**Metabolites identified by spectral matching in pooled tissues of the herb Polygonatum cyrtonema**

Polygonatum cyrtonema is a perennial herb in the asparagus family whose rhizome is used in traditional Chinese medicine. Material from several of its tissues was combined into one reference set and analysed by liquid chromatography with tandem mass spectrometry. Compounds were named by matching their fragment spectra to spectral libraries after redundant spectra were removed.

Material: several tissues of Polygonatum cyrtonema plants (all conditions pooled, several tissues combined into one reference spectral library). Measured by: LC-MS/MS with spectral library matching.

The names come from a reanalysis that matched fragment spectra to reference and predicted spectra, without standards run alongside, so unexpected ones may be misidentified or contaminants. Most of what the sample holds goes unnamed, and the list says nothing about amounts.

• 4-Oxododecanedioic acid
• 5'-Methylthioadenosine
• Arginine
• Asp-Phe
• Choline
• Guanine
• Guanosine
• Loliolide
• Met-Phe
• Methionine
• Nicotinamide riboside
• Pantothenic acid
• Phe-Met
• Phloretin
• Phosphocholine
• Proline
• Riboflavin
• Sinapic acid
• Spermidine
• Thr-Phe
• Trp-Gly
• Tryptophan
• Uracil

Most names are primary metabolites: amino acids, dipeptides, nucleosides and bases, choline and phosphocholine, spermidine, and vitamins such as riboflavin and pantothenic acid. A few plant specialised compounds also appear, including the phenylpropanoid sinapic acid and loliolide, a breakdown product of carotenoids. These are library matches rather than confirmations against standards, and because the tissues were pooled the list cannot say which tissue holds which compound.